## SAC6, Fimbrin in Candida albicans [A0A1D8PPY8]

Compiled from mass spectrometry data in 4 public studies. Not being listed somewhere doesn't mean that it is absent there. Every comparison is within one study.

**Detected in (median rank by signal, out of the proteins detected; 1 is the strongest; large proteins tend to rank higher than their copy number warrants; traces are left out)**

cultured cells; rank 410 of 3600 (3 studies, 310 to 480)
bone marrow-derived macrophages (Mus musculus with Candida albicans); rank 1500 of 9300 (1 study)

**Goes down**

Candida albicans SC5314 cells | Spider medium vs YNB minimal medium | 1.6x (n=4)